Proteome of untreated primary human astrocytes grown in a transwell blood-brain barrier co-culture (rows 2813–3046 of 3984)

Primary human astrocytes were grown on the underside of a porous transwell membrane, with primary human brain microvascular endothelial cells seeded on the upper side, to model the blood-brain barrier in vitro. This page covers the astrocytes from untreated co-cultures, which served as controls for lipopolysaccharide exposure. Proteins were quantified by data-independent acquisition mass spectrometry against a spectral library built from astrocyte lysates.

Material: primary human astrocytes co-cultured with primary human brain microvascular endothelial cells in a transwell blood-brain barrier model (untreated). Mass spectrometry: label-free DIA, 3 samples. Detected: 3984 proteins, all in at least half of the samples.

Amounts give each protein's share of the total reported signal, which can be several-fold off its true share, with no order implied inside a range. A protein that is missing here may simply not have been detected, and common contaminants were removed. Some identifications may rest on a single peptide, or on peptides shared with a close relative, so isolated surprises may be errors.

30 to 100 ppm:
gene	accession
AACS	Q86V21
AARS2	Q5JTZ9
ABCD1	P33897
ABHD16A	O95870
ACSS2	Q9NR19
ADAM12	O43184
AKAP13	Q12802
ALG1	Q9BT22
ANKRD13A	Q8IZ07
ANKRD17	O75179
ARFGAP1	Q8N6T3
ARHGAP18	Q8N392
ARMC8	Q8IUR7
ARMT1	Q9H993
ASF1A	Q9Y294
BACC1	Q8IXM2
BDH1	Q02338
BLOC1S2	Q6QNY1
BMS1	Q14692
BUD31	P41223
CBL	P22681
CC2D1A	Q6P1N0
CCNY	Q8ND76
CDK5	Q00535
CDKN2AIP	Q9NXV6
CLPP	Q16740
COMMD3	Q9UBI1
COX14	Q96I36
CSTF2T	Q9H0L4
CTBP2	P56545
CWC27	Q6UX04
CXADR	P78310
CYFIP2	Q96F07
DCAF13	Q9NV06
DCAF7	P61962
DCUN1D1	Q96GG9
DCUN1D5	Q9BTE7
DHRS1	Q96LJ7
DIP2B	Q9P265
DNAJC1	Q96KC8
EXOC5	O00471
EXOC6B	Q9Y2D4
EXOC8	Q8IYI6
EXOG	Q9Y2C4
EXOSC4	Q9NPD3
FAM120B	Q96EK7
FAR1	Q8WVX9
FARP1	Q9Y4F1
FN3KRP	Q9HA64
FRYL	O94915
GAP43	P17677
GATD1	Q8NB37
GFM2	Q969S9
GPT2	Q8TD30
GRN	P28799
GSK3A	P49840
GTF2F2	P13984
HAT1	O14929
HBS1L	Q9Y450
HDHD3	Q9BSH5
HERC4	Q5GLZ8
HSPA13	P48723
HTATSF1	O43719
IDH3B	O43837
IFI16	Q16666
IFIT5	Q13325
IMPDH1	P20839
KDM1A	O60341
LAPTM4A	Q15012
LARP4	Q71RC2
LARS2	Q15031
LSM4	Q9Y4Z0
LUC7L3	O95232
MAP2	P11137
MCCC1	Q96RQ3
MCM5	P33992
MEA1	Q16626
MEAK7	Q6P9B6
MFAP1	P55081
MGAT1	P26572
MGAT2	Q10469
MRPL1	Q9BYD6
MRPL11	Q9Y3B7
MRPL20	Q9BYC9
MRPL48	Q96GC5
MRPS15	P82914
MRPS30	Q9NP92
MT2A	P02795
MTX2	O75431
MYEF2	Q9P2K5
NAA10	P41227
NAB2	Q15742
NDUFS4	O43181
NEK7	Q8TDX7
NELFE	P18615
NFKB2	Q00653
NFYC	Q13952
NHERF2	Q15599
NIF3L1	Q9GZT8
NOB1	Q9ULX3
NPEPL1	Q8NDH3
NT5C2	P49902
NUFIP2	Q7Z417
NUMBL	Q9Y6R0
NUP133	Q8WUM0
OCRL	Q01968
PACS1	Q6VY07
PAM	P19021
PANK4	Q9NVE7
PDCD11	Q14690
PHF6	Q8IWS0
PIK3R2	O00459
PIP4P1	Q86T03
POLDIP3	Q9BY77
POLR1C	O15160
PPAT	Q06203
PPIL3	Q9H2H8
PPP1R12C	Q9BZL4
PPP2R5D	Q14738
PPP6R1	Q9UPN7
PPP6R2	O75170
PREB	Q9HCU5
PRKCI	P41743
PRXL2A	Q9BRX8
QSOX1	O00391
RAB3A	P20336
RAB4A	P20338
RANBP6	O60518
RBM12B	Q8IXT5
RDH14	Q9HBH5
RETSAT	Q6NUM9
RHOG	P84095
RHOT1	Q8IXI2
RMDN1	Q96DB5
RMDN3	Q96TC7
RNF149	Q8NC42
RNF25	Q96BH1
RNMT	O43148
RRM2B	Q7LG56
SACS	Q9NZJ4
SDSL	Q96GA7
SELENBP1	Q13228
SENP3	Q9H4L4
SEPHS1	P49903
SEPTIN5	Q99719
SLC16A2	P36021
SLC35A4	L0R6Q1
SLC7A1	P30825
SLFN5	Q08AF3
SMC3	Q9UQE7
SNAP29	O95721
SNAPIN	O95295
SNX9	Q9Y5X1
SORT1	Q99523
SPOCK1	Q08629
SRRM1	Q8IYB3
STARD3NL	O95772
STX6	O43752
SUN2	Q9UH99
SYDE1	Q6ZW31
TAB1	Q15750
TACC1	O75410
TAOK1	Q7L7X3
TBC1D13	Q9NVG8
TFB1M	Q8WVM0
TGFB1	P01137
TIMMDC1	Q9NPL8
TMEM214	Q6NUQ4
TNS1	Q9HBL0
TPRG1L	Q5T0D9
TRIO	O75962
TRMT6	Q9UJA5
UBAP1	Q9NZ09
UCK2	Q9BZX2
UFSP2	Q9NUQ7
UNC119B	A6NIH7
UTP18	Q9Y5J1
UTP4	Q969X6
VAV2	P52735
VPS36	Q86VN1
VPS37C	A5D8V6
WASHC2A	Q641Q2
WASHC5	Q12768
WDR3	Q9UNX4
WDR33	Q9C0J8
WDR36	Q8NI36
WDR55	Q9H6Y2
WFS1	O76024
YTHDF2	Q9Y5A9
ZC3HC1	Q86WB0
ZFR	Q96KR1
ZNF560	Q96MR9

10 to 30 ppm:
gene	accession
ABHD10	Q9NUJ1
ACADSB	P45954
ACAP2	Q15057
AGPAT4	Q9NRZ5
ATP6AP2	O75787
ATP6V1H	Q9UI12
CADM4	Q8NFZ8
CAMK2G	Q13555
COMMD8	Q9NX08
CRELD1	Q96HD1
CTDNEP1	O95476
CUL5	Q93034
DDX54	Q8TDD1
DNAJC13	O75165
DYNLT3	P51808
ENY2	Q9NPA8
ERCC6	Q03468
ETFDH	Q16134
F11R	Q9Y624
FTL	P02792
GCA	P28676
GET1	O00258
LRRFIP1	Q32MZ4
MTMR6	Q9Y217
NENF	Q9UMX5
NFIB	O00712
PHF2	O75151
PPM1N	Q8N819
PRPF4	O43172
PURA	Q00577
RRM2	P31350
SELENOF	O60613
SLC52A2	Q9HAB3
SNX4	O95219
STK38	Q15208
STX4	Q12846
TSPYL1	Q9H0U9
VPS35L	Q7Z3J2
VPS39	Q96JC1
WDR70	Q9NW82
XRCC1	P18887
ZBTB8OS	Q8IWT0